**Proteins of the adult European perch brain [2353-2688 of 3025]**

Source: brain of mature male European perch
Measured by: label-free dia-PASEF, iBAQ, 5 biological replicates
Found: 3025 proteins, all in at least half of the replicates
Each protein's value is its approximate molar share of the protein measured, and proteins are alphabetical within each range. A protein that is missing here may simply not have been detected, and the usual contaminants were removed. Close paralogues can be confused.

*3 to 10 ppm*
id,name
A0A484BY95,Multidrug resistance-associated protein 4
A0A484BYG6,DNA annealing helicase and endonuclease ZRANB3
A0A484BZ79,Tensin
A0A484BZE5,Coiled-coil domain-containing protein 146
A0A484C089,PH domain-containing protein
A0A484C0R4,Protein bicaudal D homolog 1-like
A0A484C0X1,Uncharacterized protein
A0A484C1G4,Fibronectin type-III domain-containing protein
A0A484C1L2,BRCT domain-containing protein
A0A484C2L7,Inactive rhomboid protein
A0A484C3J9,Uncharacterized protein
A0A484C3U3,Rho-GAP domain-containing protein
A0A484C4F7,Tonsoku-like protein
A0A484C4G8,protein-tyrosine-phosphatase
A0A484C634,HECT-type E3 ubiquitin transferase
A0A484C8T3,LsmAD domain-containing protein
A0A484C900,Delphilin
A0A484C9U5,Vacuolar protein sorting-associated protein 18 homolog
A0A484CAF0,RING-type domain-containing protein
A0A484CAN2,DH domain-containing protein
A0A484CB24,Plasminogen
A0A484CBK8,ATP-binding cassette sub-family E member 1
A0A484CDG7,cholesterol 7-desaturase
A0A484CEI2,ASD2 domain-containing protein
A0A484CFD8,Histone chaperone domain-containing protein
A0A484CFE0,C2H2-type domain-containing protein
A0A484CGY6,Protein kinase domain-containing protein
A0A484CIF1,WD repeat-containing protein 91
A0A484CJ04,Calponin-homology (CH) domain-containing protein
A0A484CJ52,Phosphodiesterase
A0A484CJ64,Oxysterol-binding protein
A0A484CK15,DNA 3'-5' helicase
A0A484CKM3,Desmoplakin SH3 domain-containing protein
A0A484CM09,Calx-beta domain-containing protein
A0A484CP13,CARMIL C-terminal domain-containing protein
A0A484CPP9,RabBD domain-containing protein
A0A484CR21,VWFA domain-containing protein
A0A484CR56,MHD domain-containing protein
A0A484CRG1,Zinc finger E-box-binding homeobox 2
A0A484CST0,Rab-GAP TBC domain-containing protein
A0A484CSX8,AF4/FMR2 C-terminal homology domain-containing protein
A0A484CTX5,Voltage-dependent calcium channel alpha-1 subunit IQ domain-containing protein
A0A484CVB2,"NADH-ubiquinone oxidoreductase 75 kDa subunit, mitochondrial"
A0A484CWR3,ABC transporter domain-containing protein
A0A484D0V0,S1 motif domain-containing protein
A0A484D0Y7,SH2 domain-containing protein
A0A484D299,Dynamin-1-like protein
A0A484D2V7,Protein kinase domain-containing protein
A0A484D313,SH3 and multiple ankyrin repeat domains protein 3
A0A484D389,Enhancer of mRNA-decapping protein 4
A0A484D4P9,"Transient receptor potential cation channel, subfamily M, member 1b"
A0A484D4V9,Non-specific serine/threonine protein kinase
A0A484D562,"FYVE, RhoGEF and PH domain-containing protein 3"
A0A484D569,C2H2-type domain-containing protein
A0A484D5P5,Synaptonemal complex protein 2 Spt16M-like domain-containing protein
A0A484D6T1,Glucose-6-phosphate 1-dehydrogenase
A0A484D7V6,Phosphoinositide phospholipase C
A0A484D864,Protein kinase domain-containing protein
A0A484DA28,Nephrin
A0A484DAB0,PDZ domain-containing protein
A0A484DAH2,Histone acetyltransferase
A0A484DAU4,Transmembrane protein 132D
A0A484DB08,Protein kinase domain-containing protein
A0A484DCM7,AAA+ ATPase domain-containing protein
A0A484DFJ8,PR domain zinc finger protein 2
A0A484DHF2,Ig-like domain-containing protein
A0A484DHR8,Homeobox domain-containing protein
A0A484DKS2,RRM domain-containing protein
A0A484DLD9,Myosin motor domain-containing protein
A0A484DNH8,Uncharacterized protein
A0A484DNM0,RNA helicase
A0A484DNV5,Centlein
A0A484DNW0,Spondin-1
A0A484DPB3,DNA replication ATP-dependent helicase/nuclease
A0A484DPH2,A-kinase anchor protein 13
A0A6A5DN13,26S proteasome regulatory subunit 7
A0A6A5DND9,"5-oxoprolinase, ATP-hydrolysing"
A0A6A5DPU8,ZU5 domain-containing protein
A0A6A5DQJ5,HTH La-type RNA-binding domain-containing protein
A0A6A5DRB8,Rab3-GAP regulatory subunit N-terminal domain-containing protein
A0A6A5DRW1,Signal-induced proliferation-associated 1-like protein 2
A0A6A5DUG5,"Membrane-associated guanylate kinase, WW and PDZ domain-containing protein 2"
A0A6A5DV76,Myosin VIIAb
A0A6A5DV91,Rap-GAP domain-containing protein
A0A6A5DVR8,ribonuclease III
A0A6A5DW30,BCL-6 corepressor non-ankyrin-repeat domain-containing protein
A0A6A5DWC4,Septin-type G domain-containing protein
A0A6A5DWY1,C2 domain-containing protein
A0A6A5DYF7,C2H2-type domain-containing protein
A0A6A5E192,Tensin-1
A0A6A5E278,Zinc finger piccolo-type domain-containing protein
A0A6A5E3E9,Unconventional myosin-X
A0A6A5E3F7,Sperm-associated antigen 6
A0A6A5E3H8,CCAAT-binding factor domain-containing protein
A0A6A5E403,PDZ domain-containing protein
A0A6A5E413,Dynein axonemal intermediate chain 4
A0A6A5E4P7,Uncharacterized protein
A0A6A5E4U4,Cilia- and flagella-associated protein 43
A0A6A5E4V8,folate gamma-glutamyl hydrolase
A0A6A5E4Z1,Polycystin-1-like
A0A6A5E582,BTB domain-containing protein
A0A6A5E5N2,Exocyst complex component 7
A0A6A5E6D1,Synaptosomal-associated protein
A0A6A5E6S5,"ArfGAP with SH3 domain, ankyrin repeat and PH domain 3"
A0A6A5E8C6,USP domain-containing protein
A0A6A5E9X1,SMP-LTD domain-containing protein
A0A6A5EA51,poly(ADP-ribose) glycohydrolase
A0A6A5EAU2,Protein kinase domain-containing protein
A0A6A5EAU4,Uncharacterized protein
A0A6A5EBA3,Glutamate receptor
A0A6A5EC09,Uncharacterized protein
A0A6A5ECI0,SH3 domain-containing protein
A0A6A5ECJ1,Calponin-homology (CH) domain-containing protein
A0A6A5EDG8,DNA-directed RNA polymerase subunit
A0A6A5EF06,UDENN domain-containing protein
A0A6A5EF16,Afadin
A0A6A5EF42,Dynein axonemal intermediate chain 7
A0A6A5EFF9,Ras-GAP domain-containing protein
A0A6A5EIH4,ALMS motif domain-containing protein
A0A6A5EIJ9,Adhesion G protein-coupled receptor B3
A0A6A5EJ39,PLAT domain-containing protein
A0A6A5EJM9,DNA polymerase zeta catalytic subunit
A0A6A5EJN4,Microtubule-associated tumor suppressor candidate 2
A0A6A5ELM2,Lethal giant larvae homologue 2 domain-containing protein
A0A6A5ELS1,Non-specific serine/threonine protein kinase
A0A6A5EME1,isoleucine--tRNA ligase
A0A6A5ENE5,PH domain-containing protein
A0A6A5ENH6,Glutamate receptor
A0A6A5ENX6,Methylcytosine dioxygenase TET
A0A6A5EPS7,Strawberry notch AAA domain-containing protein
A0A6A5EQK6,Myosin motor domain-containing protein
A0A6A5EQU6,FA complementation group D2
A0A6A5ERD1,E3 ubiquitin-protein ligase listerin
A0A6A5ERX5,RING-type E3 ubiquitin transferase
A0A6A5ES87,Tektin
A0A6A5ESH2,Spectrin beta chain
A0A6A5ESK7,Tyrosine--tRNA ligase
A0A6A5ESL5,MYND-type domain-containing protein
A0A6A5ETD0,TNF receptor-associated factor
A0A6A5EU38,Ubiquitin carboxyl-terminal hydrolase 47
A0A6A5EU67,TOG domain-containing protein
A0A6A5EUR2,Atos homolog protein A
A0A6A5EVC2,"Arginine--tRNA ligase, cytoplasmic"
A0A6A5EVK3,26S proteasome non-ATPase regulatory subunit 2
A0A6A5EX13,Sushi domain-containing protein
A0A6A5EXN0,BAH domain-containing protein
A0A6A5EXX6,SANT domain-containing protein
A0A6A5EZ01,Adhesion G protein-coupled receptor B2
A0A6A5EZ18,Signal transducer and activator of transcription
A0A6A5EZ54,Rho GTPase-activating protein 7
A0A6A5EZX3,Tyrosine-protein kinase receptor
A0A6A5F0E9,UBZ1-type domain-containing protein
A0A6A5F2E5,polynucleotide adenylyltransferase
A0A6A5F466,adenylate cyclase
A0A6A5F5M5,Uncharacterized protein
A0A6A5F6L2,Transcription initiation factor TFIID subunit 2
A0A6A5F727,CYRIA/CYRIB Rac1 binding domain-containing protein
A0A6A5F8I5,EF-hand domain-containing protein
A0A6A5F8U6,[histone H3]-lysine(4) N-methyltransferase
A0A6A5F8V5,Membrane-organizing extension spike protein
A0A6A5F974,Transmembrane protein 43
A0A6A5F984,UNC-45/Cro1/She4 central domain-containing protein
A0A6A5F9I7,Aminopeptidase
A0A6A5FA05,Paxillin
A0A6A5FAN8,Golgi membrane protein 1
A0A6A5FB05,FERM domain-containing protein
A0A6A5FB19,"Membrane-associated guanylate kinase, WW and PDZ domain-containing protein 2"
A0A6A5FB32,RasGAP-activating-like protein 1
A0A6A5FC55,AAA+ ATPase domain-containing protein
A0A6A5FCP8,Ras-GAP domain-containing protein
A0A6A5FCR1,FAM65 N-terminal domain-containing protein
A0A6A5FD07,DUF3715 domain-containing protein
A0A6A5FFI1,[histone H3]-trimethyl-L-lysine(4) demethylase
A0A6A5FFL2,F-actin monooxygenase
A0A6A5FGJ2,Sema domain-containing protein
A0A6A5FGY2,UBX domain-containing protein
A0A6A5FGZ0,DDHD domain-containing protein
A0A6A5FGZ4,Laminin subunit beta-3
A0A6A5FH07,P/Homo B domain-containing protein
A0A6A5FHA7,PPM-type phosphatase domain-containing protein
A0A6A5FHF0,Rho guanine nucleotide exchange factor 28-like
A0A6A5FHZ8,C2 domain-containing protein
A0A6A5FJ38,Xylosyltransferase 1
A0A6A5FJN8,Voltage-dependent L-type calcium channel subunit alpha
A0A6A5FJP0,Uncharacterized protein
A0A6A5FKL1,receptor protein-tyrosine kinase
A0A6A5FKV4,Transcription factor E2F8
A0A6A5FMS3,Calcium-transporting ATPase
A0A6A5FNR9,Ig-like domain-containing protein
A0A6A5FNZ1,Centromere protein F
A0A6A5FPI5,Orc1-like AAA ATPase domain-containing protein
A0A6A5FPZ6,Xaa-Pro aminopeptidase 1
A0A6A5FQA0,Slit homolog 2 (Drosophila)
A0A6A5FQJ7,Adhesion G protein-coupled receptor L1-like
A0A6A5FRD3,Spectrin beta chain
A0A6A5FRF7,Platelet-derived growth factor (PDGF) family profile domain-containing protein
A0A6A5FRQ2,Caspase-6
A0A6A5FRS8,"phosphatidylinositol-3,4-bisphosphate 4-phosphatase"
A0A6A5FRZ3,AAA+ ATPase domain-containing protein
A0A6A5FS01,FAM193 C-terminal domain-containing protein
A0A6A5FS52,Myosin-11
A0A6A5FSJ9,ABC-type glutathione-S-conjugate transporter
EPR50_G00002130,Peptidase M12B domain-containing protein
EPR50_G00009780,Vacuolar protein sorting 13 homolog C
EPR50_G00012620,Phosphodiesterase
EPR50_G00014110,Small acidic protein-like domain-containing protein
EPR50_G00015480,SH3 domain-containing protein
EPR50_G00016910,Rab-GAP TBC domain-containing protein
EPR50_G00018170,Methylcytosine dioxygenase TET
EPR50_G00019530,SH3 domain-containing protein
EPR50_G00024600,Phosphoinositide phospholipase C
EPR50_G00030630,PHD-type domain-containing protein
EPR50_G00038320,receptor protein-tyrosine kinase
EPR50_G00042140,DH domain-containing protein
EPR50_G00045300,Eosinophil peroxidase
EPR50_G00055830,G-protein coupled receptors family 2 profile 2 domain-containing protein
EPR50_G00057620,ABC-type glutathione-S-conjugate transporter
EPR50_G00060830,RNA helicase
EPR50_G00071900,VWFA domain-containing protein
EPR50_G00073150,Uncharacterized protein
EPR50_G00078140,Coiled-coil domain-containing protein 30
EPR50_G00078590,MBD domain-containing protein
EPR50_G00082290,SEC7 domain-containing protein
EPR50_G00083310,A-kinase anchor protein 13-like
EPR50_G00086070,FA complementation group I
EPR50_G00086180,Uncharacterized protein
EPR50_G00088230,Kinesin-like protein
EPR50_G00097450,"Histone-lysine N-methyltransferase, H3 lysine-79 specific"
EPR50_G00106450,MAP7 domain-containing protein 3
EPR50_G00114630,Poly [ADP-ribose] polymerase
EPR50_G00119020,Peroxisomal bifunctional enzyme
EPR50_G00131650,Actin interacting protein 3-like C-terminal domain-containing protein
EPR50_G00132690,Laminin IV type A domain-containing protein
EPR50_G00132760,RNA helicase
EPR50_G00135120,BHLH domain-containing protein
EPR50_G00144390,Bromo domain-containing protein
EPR50_G00153730,non-specific serine/threonine protein kinase
EPR50_G00155420,E3 ubiquitin-protein ligase RBBP6
EPR50_G00158980,CKK domain-containing protein
EPR50_G00160740,HP domain-containing protein
EPR50_G00170090,Tyrosine-protein phosphatase non-receptor type 13
EPR50_G00176310,PH domain-containing protein
EPR50_G00176740,Kinesin motor domain-containing protein
EPR50_G00182760,U1-type domain-containing protein
EPR50_G00183400,ribonuclease H
EPR50_G00189190,non-specific serine/threonine protein kinase
EPR50_G00190060,Laminin subunit alpha-2
EPR50_G00191120,Centromere protein J C-terminal domain-containing protein
EPR50_G00194160,PH domain-containing protein
EPR50_G00194610,Collagen IV NC1 domain-containing protein
EPR50_G00200860,Uncharacterized protein
EPR50_G00201960,Beta/gamma crystallin 'Greek key' domain-containing protein
EPR50_G00211480,Death domain-containing protein
EPR50_G00215600,FHA domain-containing protein
EPR50_G00218190,HTH OST-type domain-containing protein
EPR50_G00218840,FH2 domain-containing protein
EPR50_G00226870,Cadherin domain-containing protein
EPR50_G00229030,SH3 and multiple ankyrin repeat domains protein 3
EPR50_G00236290,Fibrillar collagen NC1 domain-containing protein
EPR50_G00239050,Cortactin-binding protein-2 N-terminal domain-containing protein
PFLUV_G00002290,ubiquitinyl hydrolase 1
PFLUV_G00007680,Cilia- and flagella-associated protein 52
PFLUV_G00007700,ubiquitinyl hydrolase 1
PFLUV_G00008360,Glutamate receptor
PFLUV_G00010390,Lipoxygenase domain-containing protein
PFLUV_G00014630,Uncharacterized protein
PFLUV_G00015580,Collagen IV NC1 domain-containing protein
PFLUV_G00020420,Protein NPAT C-terminal domain-containing protein
PFLUV_G00021370,DH domain-containing protein
PFLUV_G00022350,Dedicator of cytokinesis protein 10
PFLUV_G00022480,VLIG-type G domain-containing protein
PFLUV_G00023790,Phosphoinositide phospholipase C
PFLUV_G00024400,FMP27/BLTP2/Hobbit GFWDK motif-containing RBG unit domain-containing protein
PFLUV_G00030620,Lymphocyte antigen 75
PFLUV_G00032680,RFX-type winged-helix domain-containing protein
PFLUV_G00037000,VLIG-type G domain-containing protein
PFLUV_G00056030,glutaminase
PFLUV_G00063100,Calcium-transporting ATPase
PFLUV_G00068160,Poly [ADP-ribose] polymerase
PFLUV_G00068890,Condensin complex subunit 1 C-terminal domain-containing protein
PFLUV_G00070660,Eosinophil peroxidase
PFLUV_G00072420,Calponin-homology (CH) domain-containing protein
PFLUV_G00073140,Peptidase M12B domain-containing protein
PFLUV_G00084670,DNA repair and recombination protein RAD54B
PFLUV_G00087620,Ig-like domain-containing protein
PFLUV_G00088720,Pyrin domain-containing protein
PFLUV_G00091860,Uncharacterized protein
PFLUV_G00092690,protein-tyrosine-phosphatase
PFLUV_G00098200,Uncharacterized protein
PFLUV_G00098930,ClpX-type ZB domain-containing protein
PFLUV_G00101090,PHD and RING finger domain-containing protein 1
PFLUV_G00102520,Protein kinase domain-containing protein
PFLUV_G00105460,Adenomatous polyposis coli protein basic domain-containing protein
PFLUV_G00106560,Rab-GAP TBC domain-containing protein
PFLUV_G00110600,Fibrillar collagen NC1 domain-containing protein
PFLUV_G00114320,CARD domain-containing protein
PFLUV_G00116050,Uncharacterized protein
PFLUV_G00117360,PLD phosphodiesterase domain-containing protein
PFLUV_G00126430,Electron transfer flavoprotein-ubiquinone oxidoreductase
PFLUV_G00126450,Rap guanine nucleotide exchange factor 2
PFLUV_G00136580,Collagen IV NC1 domain-containing protein
PFLUV_G00147180,Uncharacterized protein
PFLUV_G00149410,1-phosphatidylinositol-3-phosphate 5-kinase
PFLUV_G00157070,C2H2-type domain-containing protein
PFLUV_G00159300,HMG box domain-containing protein
PFLUV_G00164760,Sperm-associated antigen 17
PFLUV_G00172010,C2H2-type domain-containing protein
PFLUV_G00178440,Tyrosine-protein kinase
PFLUV_G00178510,KN motif and ankyrin repeat domain-containing protein 2
PFLUV_G00181410,Myosin-11
PFLUV_G00192180,Fibronectin type-III domain-containing protein
PFLUV_G00195910,Protein kinase domain-containing protein
PFLUV_G00198360,SOWAHA-C winged helix-turn-helix domain-containing protein
PFLUV_G00199040,Voltage-dependent N-type calcium channel subunit alpha
PFLUV_G00199890,Laminin G domain-containing protein
PFLUV_G00204300,PID domain-containing protein
PFLUV_G00213660,Calpain catalytic domain-containing protein
PFLUV_G00218130,Myosin heavy chain 6
PFLUV_G00218280,CEP170 C-terminal domain-containing protein
PFLUV_G00227610,Uncharacterized protein
PFLUV_G00229820,GRIP domain-containing protein
PFLUV_G00231040,Spectrin beta chain
PFLUV_G00239460,RING-type E3 ubiquitin transferase
PFLUV_G00245410,Uncharacterized protein
PFLUV_G00245530,BAH domain-containing protein
PFLUV_G00251960,Phosphodiesterase
PFLUV_G00253370,PDZ domain-containing protein
PFLUV_G00257060,Mannose receptor C-type 1
PFLUV_G00259440,ribonuclease H
PFLUV_G00260290,F-actin monooxygenase
PFLUV_G00264820,Plakophilin 2
PFLUV_G00265940,VWFD domain-containing protein
PFLUV_G00269370,B30.2/SPRY domain-containing protein
PFLUV_G00270700,C2H2-type domain-containing protein
PFLUV_G00274510,G-patch domain-containing protein
PFLUV_G00276720,EGF-like domain-containing protein